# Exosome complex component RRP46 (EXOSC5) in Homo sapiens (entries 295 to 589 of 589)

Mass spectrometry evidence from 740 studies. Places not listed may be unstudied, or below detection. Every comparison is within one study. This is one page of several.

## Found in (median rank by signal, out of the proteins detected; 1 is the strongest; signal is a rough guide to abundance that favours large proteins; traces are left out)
- PANC-1 cells — #3400 of 7800 (3 studies, 2500 to 4100)
- N/TERT-1 keratinocytes — #3200 of 6900 (1 study)
- peripheral blood mononuclear cells — #3000 of 5900 (2 studies, 2000 to 4000)
- CD4+ CAR-T cells — #2800 of 5100 (1 study)
- articular chondrocytes — #3300 of 7200 (1 study)
- SNU-C5 cells (Homo sapiens with Escherichia coli) — #3700 of 9100 (1 study)
- C-28/I2 cells — #2400 of 3800 (1 study)
- liver — #3000 of 6000 (4 studies, 1700 to 4100)
- keratinocytes — #2500 of 4100 (2 studies, 2400 to 2600)
- EA.hy926 cells — #3500 of 7900 (2 studies, 3400 to 3600)
- MEL202 R625G-DEG cells — #3500 of 7900 (1 study)
- NCI-H1650 cells — #2300 of 3300 (1 study)
- UT-7 cells — #3000 of 5900 (1 study)
- Caco-2 cells — #2600 of 4500 (3 studies, 1600 to 2900)
- RS4;11 cells — #3000 of 5800 (1 study)
- SNU-C5 cells — #3500 of 8000 (1 study)
- A549 cells (Homo sapiens with Human adenovirus C serotype 5) — #3000 of 5600 (1 study)
- MOLM-13 cells — #3400 of 7600 (2 studies, 3100 to 3800)
- Calu-3 cells — #3400 of 7400 (2 studies, 3100 to 3800)
- endothelial cells — #2600 of 4300 (1 study)
- gastric cancer cell lines — #3400 of 7500 (1 study)
- cerebral organoids — #3200 of 6500 (6 studies, 2500 to 4300)
- HLE-B3 cells — #2700 of 4600 (1 study)
- AMO-1 cells — #2900 of 5300 (1 study)
- HMy2.C1R cells — #3500 of 7700 (1 study)
- SD-1 cells — #3000 of 5700 (1 study)
- hepatic progenitor cells — #2300 of 3400 (1 study)
- SK-N-SH cells (Homo sapiens with Severe acute respiratory syndrome coronavirus 2) — #2800 of 4600 (1 study)
- organotypic epidermis — #3300 of 6700 (1 study)
- iPSC-derived neuronal cells — #3500 of 7600 (1 study)
- MM.1S cells — #3100 of 5600 (8 studies, middle half 2400 to 3300)
- T cells — #2600 of 4000 (5 studies, 2000 to 3100)
- PNT1A cells — #3000 of 5300 (1 study)
- brain microvascular endothelial cells — #3000 of 5300 (3 studies, 2900 to 4000)
- EOL-1 cells — #3200 of 5900 (1 study)
- HEL cells — #3100 of 5500 (1 study)
- blastocyst — #3200 of 5800 (1 study)
- PLB-985 cells — #3200 of 5900 (1 study)
- Capan-2 cells — #2900 of 4900 (1 study)
- HepAD38 cells — #2800 of 4400 (1 study)
- stem cell-derived islets — #2900 of 4700 (1 study)
- MM6 cells — #3300 of 5900 (1 study)
- AsPC-1 cells — #3100 of 5300 (2 studies, 2200 to 4000)
- SW1990 cells — #3500 of 7000 (1 study)
- Caco-2 cells (Homo sapiens with Severe acute respiratory syndrome coronavirus 2) — #3000 of 4900 (3 studies, 2500 to 3000)
- tumor — #3400 of 6200 (1 study)
- urothelial tumor cells — #2600 of 3700 (1 study)
- pluripotent stem cells — #3200 of 5600 (1 study)
- N/TERT keratinocytes — #2900 of 4700 (1 study)
- aortic endothelial cells — #4000 of 8600 (1 study)
- mesangial cells — #3600 of 6800 (1 study)
- HL-60 cells — #3300 of 5700 (3 studies, 1800 to 3900)
- foreskin fibroblasts — #3000 of 4800 (1 study)
- brain endothelial cells — #4000 of 8500 (1 study)
- NCI-H1975 cells — #3900 of 7900 (1 study)
- GP2d cells — #3400 of 6200 (1 study)
- ChiPS4 cells — #2700 of 3900 (1 study)
- BJ-5ta cells — #3500 of 6400 (1 study)
- umbilical vein endothelial cells — #3300 of 5500 (4 studies, 1900 to 3800)
- HPAF-II cells — #3100 of 4900 (1 study)
- craniopharyngioma — #3200 of 5300 (1 study)
- Mono-Mac-6 cells — #3400 of 6000 (1 study)
- OCI-AML3 cells — #2800 of 4100 (3 studies, 1100 to 3100)
- colon cancer cells — #3500 of 6100 (1 study)
- pericytes — #3600 of 6500 (1 study)
- Ewing sarcoma xenograft tumors (Homo sapiens with Mus musculus) — #3300 of 5600 (1 study)
- PL-21 cells — #3400 of 5700 (1 study)
- lung tumor — #3600 of 6600 (2 studies, 2700 to 4600)
- TT cells — #4000 of 8100 (1 study)
- hepatocytes — #3200 of 5100 (1 study)
- HK-2 cells (Homo sapiens with Severe acute respiratory syndrome coronavirus 2) — #2900 of 4300 (1 study)
- patient-derived tumoroids — #3600 of 6600 (1 study)
- lentoid bodies — #4200 of 8700 (1 study)
- LX-2 cells — #3800 of 7300 (2 studies, 3400 to 4300)
- mammary epithelial and breast cancer cell lines — #3000 of 4300 (1 study)
- RC-K8 cells — #4000 of 7800 (1 study)
- Calu-3 cells (Homo sapiens with Severe acute respiratory syndrome coronavirus 2) — #3900 of 7400 (3 studies, 3300 to 4500)
- granulosa cells — #3100 of 4600 (1 study)
- DAOY cells — #3500 of 5900 (2 studies, 2200 to 4700)
- HEK293 Flp-In cells — #4200 of 8400 (1 study)
- HFFF-TERT fibroblasts — #3800 of 6900 (2 studies, 2500 to 5100)
- Mast97 cells — #4300 of 8700 (1 study)
- giant cell tumor of bone cells — #3800 of 7000 (1 study)
- SNU-423 cells — #3700 of 6600 (1 study)
- Hep3B2.1-7 cells — #3700 of 6600 (1 study)
- dental pulp stem cells — #3000 of 4400 (1 study)
- ML-2 cells — #3500 of 5800 (1 study)
- LNCaP AI cells — #3800 of 6700 (1 study)
- osteosarcoma cells — #3900 of 7100 (1 study)
- WM239A cells — #3900 of 7200 (1 study)
- cardiac endothelial cells — #4300 of 8400 (1 study)
- astrocytes (Homo sapiens with Human immunodeficiency virus 1 with Severe acute respiratory syndrome coronavirus 2) — #3500 of 5600 (1 study)
- HFFF-TERT fibroblasts (Homo sapiens with Vaccinia virus) — #3900 of 6900 (2 studies, 2600 to 5100)
- OCI-Ly1 cells — #4100 of 7900 (1 study)
- ovarian tumor — #4200 of 8100 (2 studies, 3800 to 4600)
- luminal progenitor cells — #3600 of 5800 (1 study)
- cortical organoids — #3500 of 5500 (2 studies, 3200 to 3700)
- cardiac organoids — #3800 of 6600 (1 study)
- lung endothelial cells — #4300 of 8500 (1 study)
- breast tumor — #3200 of 4600 (3 studies, 2100 to 4500)
- colon organoids — #4100 of 7500 (1 study)
- THP-1 macrophages (Homo sapiens with Vaccinia virus) — #4000 of 7200 (1 study)
- colorectal tumor — #4200 of 8000 (2 studies, 3800 to 4700)
- monocyte-derived macrophages — #3600 of 5900 (3 studies, 3300 to 4000)
- iPSC-derived microglia — #3900 of 6700 (2 studies)
- kidney endothelial cells — #4400 of 8500 (1 study)
- LS1034 cells — #4200 of 7900 (1 study)
- jejunal mucosa — #3800 of 6400 (1 study)
- HaCaT cells (Homo sapiens with Human alphaherpesvirus 1) — #3600 of 5800 (1 study)
- ARPE-19 cells — #3900 of 6600 (2 studies, 2600 to 5100)
- endothelial colony forming cells — #4300 of 8300 (1 study)
- MAST109 cells — #4400 of 8700 (1 study)
- liver endothelial cells — #4400 of 8400 (1 study)
- astrocytes — #3600 of 5600 (1 study)
- colon — #3600 of 5600 (2 studies, 2700 to 4500)
- iPSC-derived astrocytes (Homo sapiens with JC polyomavirus) — #4200 of 7600 (1 study)
- pericytes (Homo sapiens with Severe acute respiratory syndrome coronavirus 2) — #3900 of 6500 (1 study)
- induced hepatocytes — #3700 of 5900 (1 study)
- ME-1 cells — #3700 of 5800 (1 study)
- MOLT-4 cells — #3600 of 5600 (2 studies, 3500 to 3800)
- bone marrow mesenchymal stem cells — #4100 of 7100 (1 study)
- pericytes (Homo sapiens with Human immunodeficiency virus 1 with Severe acute respiratory syndrome coronavirus 2) — #3900 of 6500 (1 study)
- Panc 10.05 cells — #3600 of 5500 (1 study)
- astrocytes (Homo sapiens with Severe acute respiratory syndrome coronavirus 2) — #3700 of 5600 (1 study)
- brain — #3900 of 6300 (1 study)
- intestinal epithelial cell monolayers — #3700 of 5500 (1 study)
- HFF-1 cells (Homo sapiens with Human betaherpesvirus 5) — #3500 of 5100 (1 study)
- A549-hACE2 cells (Homo sapiens with Severe acute respiratory syndrome coronavirus 2) — #4100 of 6700 (1 study)
- A549-hACE2 cells — #4100 of 6700 (1 study)
- KBM-7 cells — #4400 of 7500 (1 study)
- microglia — #4300 of 7200 (1 study)
- pelvis — #3700 of 5400 (1 study)
- KCNR cells — #4700 of 8700 (1 study)
- K029A cells — #4100 of 6600 (1 study)
- blood outgrowth endothelial cells — #4600 of 8300 (1 study)
- placenta barrier model — #4300 of 7000 (1 study)
- embryoid bodies — #4300 of 7200 (1 study)
- A-498 cells — #4400 of 7400 (1 study)
- NCI-H660 cells — #5000 of 9500 (1 study)
- cholangiocytes — #4500 of 7500 (1 study)
- germinal vesicle oocytes — #4100 of 6000 (1 study)
- urothelial cells — #4600 of 7500 (1 study)
- SKOV3-IP1 cells — #4200 of 6300 (1 study)
- Huh7 cells (Homo sapiens with MERS coronavirus) — #4400 of 6900 (1 study)
- liver metastasis — #4400 of 7000 (1 study)
- fibroblasts (Homo sapiens with Murine respirovirus) — #4600 of 7300 (1 study)
- exocrine pancreas parenchyma — #4100 of 5900 (1 study)
- urothelial cells (Homo sapiens with BK polyomavirus) — #4700 of 7500 (1 study)
- pancreatic neuroendocrine neoplasm — #4500 of 7000 (1 study)
- synovial membrane — #4500 of 7000 (1 study)
- thoracic aorta — #4500 of 6800 (1 study)
- iPSC-derived macrophages — #5200 of 9100 (1 study)
- osteoblasts — #4700 of 7100 (1 study)
- NALM-6 cells — #5100 of 8100 (1 study)
- BT-20 cells — #5200 of 8100 (1 study)
- 1BR3-hTERT cells — #5000 of 7400 (1 study)
- iPSC-derived neural cells — #5300 of 8300 (1 study)
- renal proximal tubular epithelial cells (Homo sapiens with BK polyomavirus) — #5200 of 7500 (1 study)
- renal proximal tubular epithelial cells — #5200 of 7500 (1 study)
- JJN-3 cells — #5700 of 8400 (1 study)
- NCI-H929 cells — #5900 of 8500 (1 study)
- kidney tubular epithelial cells — #6200 of 9200 (1 study)

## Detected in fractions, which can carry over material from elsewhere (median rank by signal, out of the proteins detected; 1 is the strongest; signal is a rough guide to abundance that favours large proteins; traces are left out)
- HEK293F cells, nucleus — #590 of 5100 (1 study)
- U2OS cells, nucleus — #510 of 3100 (1 study)
- HEK293 cells, Sarkosyl-soluble fraction — #560 of 3300 (1 study)
- U2OS cells, chromatin — #640 of 4400 (2 studies, 580 to 700)
- MDA-MB-231 cells, nucleus — #670 of 4600 (1 study)
- HEK293 cells, nucleoplasm — #730 of 4000 (1 study)
- IMR-90 cells, insoluble fraction — #1100 of 7300 (1 study)
- foreskin fibroblasts, nucleus — #860 of 4500 (1 study)
- naive pluripotent stem cells, chromatin — #1000 of 5600 (1 study)
- IMR-90 cells, soluble fraction — #1300 of 7100 (1 study)
- NGP cells, plasma membrane — #1100 of 5500 (1 study)
- HCT116 cells, nucleus — #1200 of 4700 (1 study)
- HEK293 cells, chromatin — #1300 of 4500 (1 study)
- HEK293F cells, cytoplasm — #1600 of 5700 (1 study)
- iPSC-derived cardiac fibroblast matrix, decellularized extracellular matrix — #1700 of 5700 (1 study)

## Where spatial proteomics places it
- nucleus — U2OS cells, NCI-H1568 cells, NCI-H1975 cells, NCI-H2009 cells, NCI-H727 cells, Flp-In 293 cells, HEK293 cells, SGBS preadipocytes, THP-1 cells, iNeurons, CFBE41o- cells
- high-density nucleosol, including ribosome — HCC827 cells, MCF7 cells, NCI-H322 cells, U251 cells

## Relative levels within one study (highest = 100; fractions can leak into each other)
- autonomic ganglia cancer cell lines 100, bone cancer cell lines 96, esophagus cancer cell lines 85, endometrium cancer cell lines 81, down to biliary tract cancer cell lines 49
- RKO cells 100, induced pluripotent stem cells 31, HT-29 cells 18
- embryonic stem cells 100, embryoid bodies 98, foreskin fibroblasts 51
- SKM-1 cells 100, OCI-AML5 cells 86, OCI-AML2 cells 78, SET-2 cells 76, down to ME-1 cells 38
- A375 cells 100, RPMI-7951 cells 74, G-361 cells 52, SH-4 cells 47, down to SK-MEL-3 cells 43
- KYSE-270 cells 100, SU.86.86 cells 94, COR-L24 cells 63, TT cells 45
- induced pluripotent stem cells 100, iPSC-derived endothelial cells 24, HUVEC 15
- HuH-1 cells 100, HepG2 cells 93, HLE cells 92, Hep3B cells 86, down to SNU-387 cells 35
- K562 cells 100, SK-MEL-147 cells 92, BLM cells 79, A431 cells 61, down to MCF7 cells 37
- HPAC cells 100, SW1990 cells 73, MIA PaCa-2 cells 61, Panc 10.05 cells 58, down to PANC-1 cells 25
- fractions of MDA-MB-231 cells: small extracellular vesicles 100, blebbisomes 69, large extracellular vesicles 56, motile vesicles 36

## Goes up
- EBV infection (4 days) vs uninfected [primary B cells isolated from human peripheral blood and cultured]: 1.4× (n=3)
- prototypic OROV BeAn infection vs mock [brain organoids derived from human induced pluripotent stem cells]: 1.8× (n=3)
- triple-negative breast tumor vs matched adjacent non-tumor tissue [surgically resected breast tissue from patients with triple-negative breast cancer]: 1.8× (n=9)
- cortical organoids (IDMA medium) vs undifferentiated iPSCs [10-week cortical organoids differentiated from human induced pluripotent stem cells vs human induced pluripotent stem cells (UCLiOO017-A-1 line)]: 2.2× (n=3)
- Q-VD-OPh vs DMSO vehicle [normal human epidermal keratinocytes cultured from neonatal foreskin]: quantified only in Q-VD-OPh (n=3)
- cPDS vs untreated [human HEK293T cells]: 1.5× (n=5)
- MG132 vs DMSO in cysteine-free medium [human HEK293T cells]: 2.6× (n=4)
- HNF4A DNA-binding domain deletion vs wild type, at day 9 [hepatic progenitor cells (day 9 of differentiation) derived from human embryonic stem cells]: 1.5× (n=4)
- HCMV infection (72 h) vs mock, in wild-type cells [human HFF-1 foreskin fibroblasts]: 1.7× (n=4)
- iPSC 201B7 vs parental dermal fibroblasts [human induced pluripotent stem cells 201B7 vs human dermal fibroblasts HDF1388 in culture]: 2.8× (n=3)
- chronic BRAF-inhibitor resistant vs parental, both DMSO-treated [human K029A melanoma cells]: 2.2× (n=3)
- heat shock (1 h recovery) vs mock shock [NP-40-soluble proteins of human K562 cells]: 1.3× (n=3)
- 48 h after enzymatic dissociation vs undissociated monolayer [human induced pluripotent stem cell-derived retinal pigment epithelium monolayers]: 1.5× (n=3)
- chronic vs acute stimulation at day 8 [in vitro stimulated primary human T cells]: 2.6× (n=3)
- H2O2 (60 min) vs untreated [chromatin fraction of human U2OS cells]: 2.5× (n=4)

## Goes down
- osteogenic induction for 14 days vs growth medium (day 0), mock control cells [human ASC/TERT1 adipose-derived mesenchymal stem cells carrying an empty vector]: 1.6× (n=3)
- osteogenic induction for 14 days vs growth medium (day 0), control shRNA cells [human ASC/TERT1 adipose-derived mesenchymal stem cells carrying a control shRNA vector]: 2× (n=3)
- day 70 vs day 0 of differentiation [human cerebral organoids derived from stem cells]: 1.6× (n=4)
- day 120 vs day 0 of differentiation [human cerebral organoids derived from stem cells]: 1.6× (n=4)
- STM METTL3 inhibitor vs DMSO [cultured human cells]: 1.5× (n=4)
- 14 days of differentiation (PBS) vs undifferentiated [human neural stem cells differentiated in culture for 14 days vs human neural stem cells in culture]: 1.7× (n=3)
- 5 µM FRB44 vs untreated [patient-derived GNS166 glioma stem cells cultured as adherent neural stem cell cultures]: 1.5× (n=4)
- gefitinib-resistant HCC827/GR vs parental HCC827 [human HCC827 lung adenocarcinoma cells]: 1.8× (n=3)
- 14 days on 2D polystyrene vs day 0 [CD34-positive hematopoietic stem cells from mobilized peripheral blood of healthy donors, expanded in vitro]: 1.9× (n=4)
- 14 days on 3D PDMS scaffolds vs day 0 [CD34-positive hematopoietic stem cells from mobilized peripheral blood of healthy donors, expanded in vitro]: 2.1× (n=4)
- miR-940 overexpression vs control pre-miR transfection [human HT-1080 fibrosarcoma cells]: 1.8× (n=4)
- ionizing radiation-induced senescence vs proliferating cells [human hTERT RPE-1 retinal pigment epithelial cells]: 2.8× (n=4)
- replicative senescent vs proliferative [NP-40-insoluble fraction of human IMR90 lung fibroblasts]: 1.6× (n=4)
- replicative senescent vs proliferative, both ATP-supplemented [NP-40-insoluble fraction of human IMR90 lung fibroblasts]: 1.7× (n=4)
- replicative senescent vs proliferative [NP-40-soluble fraction of human IMR90 lung fibroblasts]: 1.5× (n=4)
- induced hepatocytes vs iPSCs, both control [induced hepatocytes differentiated from human iPSCs in culture vs human induced pluripotent stem cells]: 1.8× (n=5)
- Ngn2-induced neurons (18 days) vs hiPSCs [human hiPSC-derived Ngn2-induced neurons vs human hiPSCs]: 3.5× (n=2)
- day 1 vs day 0 of neuronal differentiation [H9 human embryonic stem cells differentiating into induced neurons by NGN2 induction]: 1.7× (n=2)
- day 2 vs day 0 of neuronal differentiation [H9 human embryonic stem cells differentiating into induced neurons by NGN2 induction]: 1.8× (n=2)
- day 4 vs day 0 of neuronal differentiation [H9 human embryonic stem cells differentiating into induced neurons by NGN2 induction]: 1.6× (n=2)
- day 6 vs day 0 of neuronal differentiation [H9 human embryonic stem cells differentiating into induced neurons by NGN2 induction]: 2.1× (n=2); this study has 3 more such comparisons
- day 7 of neuronal induction vs undifferentiated iPSCs [human iPSC-derived cells carrying doxycycline-inducible NGN2, cultured feeder-free]: 2.4× (n=3)
- day 14 of neuronal induction vs undifferentiated iPSCs [human iPSC-derived cells carrying doxycycline-inducible NGN2, cultured feeder-free]: 3.2× (n=3)
- pro-fibrotic conditions (no bFGF, higher seeding density) vs control (bFGF) [decellularized extracellular matrix deposited by iPSC-derived cardiac fibroblasts]: 2.1× (n=3)
- day 60 vs day 5 of maturation, wild type [human iPSC-derived cardiomyocytes]: 7.7× (n=3)
- day 60 vs day 5 of maturation, cTnC D65A mutant [human iPSC-derived cardiomyocytes]: 4.3× (n=3)
- iPSC-derived endothelial cells (day 21) vs undifferentiated iPSCs [human iPSC-derived endothelial cells vs human induced pluripotent stem cells]: 3.8× (n=3)
- day 17 of differentiation vs day 0 [human induced pluripotent stem cells differentiated into keratinocytes in culture]: 1.6× (n=5)
- day 28 of neuronal differentiation vs undifferentiated iPSCs [human KOLF2.1J iPSCs differentiated into neurons in culture]: 1.7× (n=5)
- day 1 vs day 0 of doxycycline-induced NGN3 differentiation [human NGN3-inducible iPSC-derived neurons (NGN3m line) differentiated in culture]: 1.7× (n=3)
- day 3 vs day 0 of doxycycline-induced NGN3 differentiation [human NGN3-inducible iPSC-derived neurons (NGN3m line) differentiated in culture]: 1.6× (n=3)
- day 4 of differentiation vs day 0 iPSCs [human Ff-I01 iPSCs differentiated into hepatocyte-like cells in 2D culture]: 1.4× (n=2)
- day 11 of differentiation vs day 0 iPSCs [human Ff-I01 iPSCs differentiated into hepatocyte-like cells in 2D culture]: 1.4× (n=3)
- day 13 of differentiation vs day 0 iPSCs [human Ff-I01 iPSCs differentiated into hepatocyte-like cells in 2D culture]: 1.9× (n=3)
- day 17 of differentiation vs day 0 iPSCs [human Ff-I01 iPSCs differentiated into hepatocyte-like cells in 2D culture]: 3.1× (n=2)
- day 21 of differentiation vs day 0 iPSCs [human Ff-I01 iPSCs differentiated into hepatocyte-like cells in 2D culture]: 4.3× (n=3)
- hypoxia (1% O2, 48 h) then 5-day normoxic recovery vs normoxia at day 25 [iPSC-derived kidney organoids at day 25 of differentiation]: 1.5× (n=4)
- differentiation day 3 (72 h) vs proliferating myoblasts (day -1) [immortalized human KM155C25 skeletal muscle satellite cells]: 1.3× (n=3)
- 10 nM R1881 vs ethanol vehicle [human LNCaP cells grown in charcoal-stripped serum medium]: 1.7× (n=3)
- day 15 of differentiation vs day 0, wild type [human LUHMES cells differentiated towards neurons in culture]: 3.8× (n=3)
- TGF-β1 (10 days) vs untreated [human MCF10A cells]: 1.3× (n=2)
- palbociclib (7 days) vs DMSO, in serum-containing medium [human MDA-MB-231 breast cancer cells]: 2× (n=2)
- palbociclib (7 days) vs DMSO, serum-free medium for the last 24 h [human MDA-MB-231 breast cancer cells]: 1.7× (n=3)
- radioresistant vs parental (radiosensitive) [human MDA-MB-231 triple-negative breast cancer cells]: 1.6× (n=3)
- wheldone (1 µM, 24 h) vs DMSO [human OV231 ovarian cancer cells]: 1.5× (n=3)
- day 59 duct-like organoids vs day 13 pancreatic progenitors [pancreatic cells differentiated in vitro from human embryonic stem cell line HUES8]: 1.3× (n=3)
- PC3 prostate cancer cells vs benign RWPE-1 cells, both in MEM [human PC3 prostate cancer cells vs human RWPE-1 benign prostate epithelial cells]: 3.1× (n=3)
- day 3 vs day 0 of neuronal induction, 2D culture [human ReNcell neural stem cells differentiated into neurons]: 1.7× (n=2)
- day 8 vs day 0 of neuronal induction, 2D culture [human ReNcell neural stem cells differentiated into neurons]: 2.3× (n=2)
- day 18 vs day 0 of neuronal induction, 2D culture [human ReNcell neural stem cells differentiated into neurons]: 2.3× (n=2)
- day 3 vs day 0 of neuronal induction, 3D culture [human ReNcell neural stem cells differentiated into neurons]: 1.7× (n=2); this study has 2 more such comparisons
- retinoic acid in 10% FBS for 6 days vs undifferentiated [human SH-SY5Y neuroblastoma cells]: 1.6× (n=3)
- retinoic acid then retinoic acid plus TPA in 10% FBS for 6 days vs undifferentiated [human SH-SY5Y neuroblastoma cells]: 1.8× (n=3)
- retinoic acid in 3% FBS for 6 days vs undifferentiated [human SH-SY5Y neuroblastoma cells]: 1.8× (n=3)
- retinoic acid then retinoic acid plus TPA in 3% FBS for 6 days vs undifferentiated [human SH-SY5Y neuroblastoma cells]: 1.6× (n=3)
- differentiation for 10 days vs undifferentiated, wild type [human SH-SY5Y neuroblastoma cells]: 1.6× (n=3)
- MZ1-resistant vs parental [human SUM159 breast cancer cells]: 1.5× (n=4)
- TBXT-inhibiting DARPin D4 vs control DARPin E3_5, both with non-targeting sgRNA [human UM-Chor1 chordoma cells expressing Cas9]: 1.8× (n=3)
- aging vs control [human WI-38 fibroblast cells]: 2.4×

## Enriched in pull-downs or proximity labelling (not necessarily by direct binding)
- Sid bait pull-down vs resin without bait, untreated cells [Sid-bait resin pull-downs from human cultured cells]: 3.5× (n=3)
- ADAR1 p110 wild-type bait vs GFP control bait, no interferon [tagged-bait pull-downs from human Flp-In T-REx 293 cells]: quantified only in p110 WT untreated (n=3)
- ADAR1 p150 wild-type bait vs GFP control bait, no interferon [tagged-bait pull-downs from human Flp-In T-REx 293 cells]: quantified only in p150 WT untreated (n=2)
- ADAR1 p110 wild-type bait vs GFP control bait, interferon treated [tagged-bait pull-downs from human Flp-In T-REx 293 cells]: quantified only in p110 WT IFN (n=3)
- ADAR1 p150 wild-type bait vs GFP control bait, interferon treated [tagged-bait pull-downs from human Flp-In T-REx 293 cells]: quantified only in p150 WT IFN (n=3)
- UTP4-GFP pull-down vs control [anti-GFP pull-downs from human HCT116 cells]: 3.9× (n=3)
- ZCCHC4-GFP pull-down vs GFP alone [anti-GFP pull-downs from human HEK293 cells expressing ZCCHC4-GFP vs anti-GFP pull-downs from human HEK293 cells expressing GFP]: quantified only in ZCCHC4-GFP (n=6)
- G73,74A FUBI-eS30-StHA pull-down vs HASt-GFP pull-down [StrepTactin pull-downs from human HEK293 Flp-In T-REx cells]: quantified only in G73,74A mutant (n=3)
- G74V FUBI-eS30-StHA pull-down vs HASt-GFP pull-down [StrepTactin pull-downs from human HEK293 Flp-In T-REx cells]: quantified only in G74V mutant (n=3)
- EHMT2-BirA*Flag pull-down vs BirA*Flag alone [streptavidin pull-downs from human HEK293 cells]: 4.6× (n=3)
- nucleosome pull-down vs empty beads [streptavidin-bead pull-downs from human HEK293T cell lysate]: 16× (n=3)
- chromatosome (unmodified H1.2) pull-down vs empty beads [streptavidin-bead pull-downs from human HEK293T cell lysate]: 10× (n=3)
- CEP70 CC1-2 fragment pull-down vs RAF1 control pull-down [anti-FLAG pull-downs from human HEK293T cells transfected with N-terminal Strep-Flag-tagged constructs]: 9× (n=6)
- K1 anti-dsRNA antibody pull-down vs control, after RNase T1 treatment [anti-dsRNA antibody pull-downs from RNase T1-treated human HEK293T cell lysate]: 4× (n=4)

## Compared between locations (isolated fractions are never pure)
- embryonal carcinoma cells vs foreskin fibroblasts [Homo sapiens]: quantified only in EC cells (n=3)
- immune-enriched vs tumor-enriched cellular neighborhood [archival FFPE triple-negative breast cancer tissue, laser-microdissected cellular neighborhoods]: 1.5× lower (n=4)
- nucleus vs cytosol, resting cells [Homo sapiens CD4+ T cells]: 1.7× higher (n=3)
- nucleus vs cytoplasm in mock-infected cells [Homo sapiens cultured cells]: 14× higher (n=4)
- embryonic stem cells vs foreskin fibroblasts [Homo sapiens]: quantified only in hESCs (n=3)
- foreskin fibroblasts vs H9 embryonic stem cells [Homo sapiens]: 2× lower (n=3)
- foreskin fibroblasts vs HS980 embryonic stem cells [Homo sapiens]: 1.3× lower (n=3)
- nuclear vs cytoplasmic fraction, mock-infected [Homo sapiens foreskin fibroblasts]: 22× higher (n=3)
- nuclear fraction vs cytoplasmic fraction [Homo sapiens HEK293F cells]: 4.2× higher (n=4)
- HUVECs vs iPSCs [Homo sapiens]: 6× lower (n=3)
- neurites vs somata, wild-type ZNF804A [Homo sapiens iPSC-derived cortical neurons]: 3.6× lower (n=5)
- CD44-negative GLAST-negative oligodendrocyte-like cells vs CD44-positive GLAST-positive astrocyte-like cells [sorted cells of the IDH1-mutant astrocytoma-derived line LGG275 after growth factor withdrawal]: 2.1× higher (n=3)
- MoVes vs small EVs [extracellular vesicles from human MDA-MB-231 breast cancer cells]: 2.4× lower (n=3)
- nucleus vs whole cell input [human neural stem cells]: 1.7× higher (n=4)
- nucleus vs cytosol [human neural stem cells]: 1.6× higher (n=4)
- hSYN1::dTomato+ neurons vs SOX2::EGFP+ progenitors at day 40 [Homo sapiens]: 1.3× lower (n=3)
- RKO cells vs iPSCs [Homo sapiens]: 3.2× higher (n=3)